== A0A287A2E2 – Methyltransf_11 domain-containing protein, Sus scrofa ==

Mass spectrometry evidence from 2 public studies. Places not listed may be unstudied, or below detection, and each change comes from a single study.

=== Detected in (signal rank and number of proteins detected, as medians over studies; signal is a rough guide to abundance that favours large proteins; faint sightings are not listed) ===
ileum: #570 of 3300 (1 study)
cecum: #970 of 3500 (1 study)
stomach fundus: #1000 of 2400 (1 study)
distal colon: #1200 of 3200 (1 study)
duodenum: #1400 of 3500 (1 study)
breast: #1500 of 2200 (1 study)